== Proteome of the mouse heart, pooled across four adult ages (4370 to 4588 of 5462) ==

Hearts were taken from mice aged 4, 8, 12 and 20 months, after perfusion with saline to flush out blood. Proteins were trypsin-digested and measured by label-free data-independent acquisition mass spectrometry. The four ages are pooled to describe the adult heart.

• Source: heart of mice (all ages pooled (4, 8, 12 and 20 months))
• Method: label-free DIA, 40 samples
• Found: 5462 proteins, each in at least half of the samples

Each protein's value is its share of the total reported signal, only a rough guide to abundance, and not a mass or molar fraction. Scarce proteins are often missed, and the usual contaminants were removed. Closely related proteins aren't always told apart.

Symbol	Protein	Amount (ppm)
Mmp2	72 kDa type IV collagenase	2.6
Npr3	Atrial natriuretic peptide receptor 3	2.5
Pank1	Pantothenate kinase 1	2.5
Mpped2	Metallophosphoesterase MPPED2	2.5
Sdf2	Stromal cell-derived factor 2	2.5
Aasdhppt	L-aminoadipate-semialdehyde dehydrogenase-phosphopantetheinyl transferase	2.5
Ces2b	Carboxylic ester hydrolase	2.5
H1-3	Histone H1.3	2.5
Masp1	Mannan-binding lectin serine protease 1	2.5
Aspa	Aspartoacylase	2.5
Necab2	N-terminal EF-hand calcium-binding protein 2	2.5
Syk	Tyrosine-protein kinase SYK	2.5
Rasal2	RAS protein activator-like 2	2.5
Tspan14	Tetraspanin-14	2.5
Wasl	Actin nucleation-promoting factor WASL	2.5
Vma22	Vacuolar ATPase assembly protein VMA22	2.5
Cyp20a1	Cytochrome P450 20A1	2.5
Phactr4	Phosphatase and actin regulator 4	2.5
Tm9sf1	Transmembrane 9 superfamily member 1	2.5
Ash2l	Set1/Ash2 histone methyltransferase complex subunit ASH2	2.5
Sympk	Symplekin	2.5
Cwc15	Spliceosome-associated protein CWC15 homolog	2.5
Paip2	Polyadenylate-binding protein-interacting protein 2	2.5
Mindy2	Ubiquitin carboxyl-terminal hydrolase MINDY-2	2.5
Rnf31	E3 ubiquitin-protein ligase RNF31	2.5
Alox12	Polyunsaturated fatty acid lipoxygenase ALOX12	2.5
Araf	Serine/threonine-protein kinase A-Raf	2.5
Dgkz	Diacylglycerol kinase zeta	2.5
Abcc8	ATP-binding cassette, sub-family C (CFTR/MRP), member 8	2.5
Adgrl2	Adhesion G protein-coupled receptor L2	2.5
Accs	1-aminocyclopropane-1-carboxylate synthase-like protein 1	2.5
Thoc1	THO complex subunit 1	2.5
Hgfac	Hepatocyte growth factor activator serine protease	2.5
Klhl22	Kelch-like protein 22	2.5
Dnajb5	DnaJ homolog subfamily B member 5	2.5
Sec61a1	Protein transport protein Sec61 subunit alpha isoform 1	2.5
Ces1b	Carboxylic ester hydrolase	2.5
Proz	Vitamin K-dependent protein Z	2.5
Nedd1	Protein NEDD1	2.5
Ighv1-62-2	Immunoglobulin heavy variable 1-62-2	2.5
Nup133	Nuclear pore complex protein Nup133	2.5
Bcas3	BCAS3 microtubule associated cell migration factor	2.5
Josd2	Josephin-2	2.5
Jtb	Protein JTB	2.4
Prrc2b	Protein PRRC2B	2.4
Erbin	Erbin	2.4
Mical1	[F-actin]-monooxygenase MICAL1	2.4
Mtr	Methionine synthase	2.4
Tnpo2	Transportin-2	2.4
Syne3	Nesprin-3	2.4
Stk11	Serine/threonine-protein kinase STK11	2.4
Nfya	Nuclear transcription factor Y subunit alpha	2.4
Sec61g	Protein transport protein Sec61 subunit gamma	2.4
Pus1	Pseudouridylate synthase 1 homolog	2.4
Cfap36	Cilia- and flagella-associated protein 36	2.4
Irs2	Insulin receptor substrate 2	2.4
Med25	Mediator of RNA polymerase II transcription subunit 25	2.4
Nup35	Nucleoporin NUP35	2.4
Ptp4a3	Protein tyrosine phosphatase type IVA 3	2.4
Pelp1	Proline-, glutamic acid- and leucine-rich protein 1	2.4
Rbbp5	Retinoblastoma-binding protein 5	2.4
Ephb4	Ephrin type-B receptor 4	2.4
Lynx1	Ly-6/neurotoxin-like protein 1	2.4
Cdk9	Cyclin-dependent kinase 9	2.4
Nt5m	5'(3')-deoxyribonucleotidase, mitochondrial	2.4
Larp7	La-related protein 7	2.4
Gucy1a1	Guanylate cyclase soluble subunit alpha-1	2.4
Galnt1	Polypeptide N-acetylgalactosaminyltransferase 1	2.4
Dnaaf5	Dynein axonemal assembly factor 5	2.4
Glipr2	Golgi-associated plant pathogenesis-related protein 1	2.4
P3h1	Prolyl 3-hydroxylase 1	2.4
Fbxo3	F-box only protein 3	2.4
Mrm2	rRNA methyltransferase 2, mitochondrial	2.4
Txnl4a	Thioredoxin-like protein 4A	2.4
Tax1bp1	Tax1-binding protein 1 homolog	2.4
Atp1a4	Sodium/potassium-transporting ATPase subunit alpha-4	2.4
Vps18	Vacuolar protein sorting-associated protein 18 homolog	2.4
Dhx30	ATP-dependent RNA helicase DHX30	2.4
Igkv6-32	Immunoglobulin kappa variable 6-32	2.4
Ago1	Protein argonaute-1	2.4
Ppip5k1	Inositol hexakisphosphate and diphosphoinositol-pentakisphosphate kinase 1	2.4
Stk38l	Serine/threonine-protein kinase 38-like	2.4
Malsu1	Mitochondrial assembly of ribosomal large subunit protein 1	2.4
Adam17	Disintegrin and metalloproteinase domain-containing protein 17	2.4
Trim3	Tripartite motif-containing protein 3	2.4
Mtmr6	Phosphatidylinositol-3,5-bisphosphate 3-phosphatase MTMR6	2.4
Urm1	Ubiquitin-related modifier 1	2.3
Mboat7	Membrane-bound acylglycerophosphatidylinositol O-acyltransferase MBOAT7	2.3
Q5EBG8	Uncharacterized protein C1orf50 homolog	2.3
Nbas	Neuroblastoma-amplified sequence	2.3
Q9D7E4	UPF0449 protein C19orf25 homolog	2.3
C7	Complement component C7	2.3
Ccdc6	Coiled-coil domain-containing protein 6	2.3
Eif2b1	Translation initiation factor eIF2B subunit alpha	2.3
Gnmt	Glycine N-methyltransferase	2.3
Ganc	Neutral alpha-glucosidase C	2.3
Renbp	N-acylglucosamine 2-epimerase	2.3
Dpagt1	UDP-N-acetylglucosamine--dolichyl-phosphate N-acetylglucosaminephosphotransferase	2.3
Sp100	Nuclear autoantigen Sp-100	2.3
Myh4	Myosin-4	2.3
Pwp1	Periodic tryptophan protein 1 homolog	2.3
Arhgap21	Rho GTPase-activating protein 21	2.3
Smim11	Small integral membrane protein 11	2.3
Slc49a4	Solute carrier family 49 member 4	2.3
Epn3	Epsin-3	2.3
Uckl1	Uridine-cytidine kinase-like 1	2.3
Vps53	Vacuolar protein sorting-associated protein 53 homolog	2.3
Arhgap18	Rho GTPase-activating protein 18	2.3
Apbb2	Amyloid beta precursor protein binding family B member 2	2.3
Polb	DNA polymerase beta	2.3
Ankhd1	Ankyrin repeat and KH domain-containing 1	2.3
Man2b2	Epididymis-specific alpha-mannosidase	2.3
Adamtsl4	ADAMTS-like protein 4	2.3
Fry	Protein furry homolog	2.3
Grk2	Beta-adrenergic receptor kinase 1	2.3
Masp2	Mannan-binding lectin serine protease 2	2.3
Mvb12b	Multivesicular body subunit 12B	2.3
Nr3c1	Glucocorticoid receptor	2.3
Ddx23	RNA helicase	2.3
Scaf8	SR-related and CTD-associated factor 8	2.3
Trip11	Thyroid hormone receptor interactor 11	2.3
Fgf13	Fibroblast growth factor 13	2.3
Cdc73	Parafibromin	2.3
Mturn	Maturin	2.3
Itgb1bp1	Integrin beta-1-binding protein 1	2.3
Kif1c	Kinesin-like protein KIF1C	2.3
Ptp4a1	Protein tyrosine phosphatase type IVA 1	2.2
Rmnd5a	E3 ubiquitin-protein ligase RMND5A	2.2
Mfap1a/Mfap1b	Microfibrillar-associated protein 1A	2.2
Mink1	Misshapen-like kinase 1	2.2
Atl1	Atlastin-1	2.2
Gpm6a	Neuronal membrane glycoprotein M6-a	2.2
Ppp1r21	Protein phosphatase 1 regulatory subunit 21	2.2
Galns	N-acetylgalactosamine-6-sulfatase	2.2
Cask	Peripheral plasma membrane protein CASK	2.2
U2surp	U2 snRNP-associated SURP motif-containing protein	2.2
Bud31	Protein BUD31 homolog	2.2
Plxna2	Plexin-A2	2.2
Cog6	Conserved oligomeric Golgi complex subunit 6	2.2
Git2	ARF GTPase-activating protein GIT2	2.2
Vmp1	Vacuole membrane protein 1	2.2
Ifi204	Interferon-activable protein 204	2.2
Ddx42	ATP-dependent RNA helicase DDX42	2.2
Arhgef15	Rho guanine nucleotide exchange factor 15	2.2
Vps11	Vacuolar protein sorting-associated protein 11 homolog	2.2
Mvb12a	Multivesicular body subunit 12A	2.2
Ipo11	Importin-11	2.2
Arfgef1	Brefeldin A-inhibited guanine nucleotide-exchange protein 1	2.2
Yy1	Transcriptional repressor protein YY1	2.2
Ahctf1	Protein ELYS	2.2
Fsd1l	FSD1-like protein	2.2
Epb41l3	Band 4.1-like protein 3	2.2
Ttc4	Tetratricopeptide repeat protein 4	2.2
Diaph2	Protein diaphanous homolog 2	2.2
Akap13	A-kinase anchor protein 13	2.2
Skic3	Superkiller complex protein 3	2.2
E0CYV9	Uncharacterized protein C4orf54 homolog	2.1
Stau1	Double-stranded RNA-binding protein Staufen homolog 1	2.1
Stn1	CST complex subunit STN1	2.1
Sec24d	Sec24-related gene family, member D (S. cerevisiae)	2.1
Smtnl2	Smoothelin-like protein 2	2.1
Cmtr1	Cap-specific mRNA (nucleoside-2'-O-)-methyltransferase 1	2.1
Antkmt	Adenine nucleotide translocase lysine N-methyltransferase	2.1
Eif4ebp2	Eukaryotic translation initiation factor 4E-binding protein 2	2.1
Shq1	Protein SHQ1 homolog	2.1
Usp54	Ubiquitin carboxyl-terminal hydrolase 54	2.1
Plxnd1	Plexin-D1	2.1
Scpep1	Retinoid-inducible serine carboxypeptidase	2.1
Pex16	Peroxisomal membrane protein PEX16	2.1
Ighv1-9	Immunoglobulin heavy variable V1-9	2.1
Chm	Rab proteins geranylgeranyltransferase component A 1	2.1
Bod1l	Biorientation of chromosomes in cell division protein 1-like 1	2.1
Eif2ak2	Interferon-induced, double-stranded RNA-activated protein kinase	2.1
Gp1ba	Platelet glycoprotein Ib alpha chain	2.1
Kct2	Keratinocyte-associated transmembrane protein 2	2.1
Lmod1	Leiomodin-1	2.1
Ergic3	Endoplasmic reticulum-Golgi intermediate compartment protein 3	2.1
Ptpn23	Tyrosine-protein phosphatase non-receptor type 23	2.1
Hikeshi	Protein Hikeshi	2.1
Gramd4	GRAM domain-containing protein 4	2.1
Mospd2	Motile sperm domain-containing protein 2	2.1
Slc25a16	Solute carrier family 25 member 16	2.1
Kifbp	KIF-binding protein	2.1
Ighv1-78	Immunoglobulin heavy variable 1-78	2.1
Tmem87a	Transmembrane protein 87A	2.1
Spp2	Secreted phosphoprotein 24	2.1
Plscr2	Phospholipid scramblase 2	2.1
Ankrd40	Ankyrin repeat domain-containing protein 40	2.1
Fbp1	Fructose-1,6-bisphosphatase 1	2.1
Snap25	Synaptosomal-associated protein 25	2.1
Htra4	Serine protease HTRA4	2.1
Afap1l1	Actin filament-associated protein 1-like 1	2.1
Cog8	Conserved oligomeric Golgi complex subunit 8	2.1
Pi16	Peptidase inhibitor 16	2.1
Ptbp3	Polypyrimidine tract-binding protein 3	2.1
Pigu	GPI-anchor transamidase component PIGU	2.1
Fgd5	FYVE, RhoGEF and PH domain-containing protein 5	2.1
Rnf214	RING finger protein 214	2.1
Mtg2	Mitochondrial ribosome-associated GTPase 2	2.1
Asf1a	Histone chaperone ASF1A	2.1
Map3k5	Mitogen-activated protein kinase kinase kinase 5	2
Mtg1	Mitochondrial ribosome-associated GTPase 1	2
Tpk1	Thiamine pyrophosphokinase 1	2
Pdss2	All trans-polyprenyl-diphosphate synthase PDSS2	2
Alcam	CD166 antigen	2
Washc5	WASH complex subunit 5	2
Ncald	Neurocalcin-delta	2
Shc1	SHC-transforming protein 1	2
Dvl3	Segment polarity protein dishevelled homolog DVL-3	2
Reep6	Receptor expression-enhancing protein 6	2
Lrrc8a	Volume-regulated anion channel subunit LRRC8A	2
Lsmem1	Leucine-rich single-pass membrane protein 1	2
Ccdc91	Coiled-coil domain-containing protein 91	2
Uba5	Ubiquitin-like modifier-activating enzyme 5	2
Ahcyl2	Putative adenosylhomocysteinase 3	2
Trappc1	Trafficking protein particle complex subunit 1	2
Il16	Pro-interleukin-16	2
Kcnj2	Inward rectifier potassium channel 2	2
Dok7	Protein Dok-7	2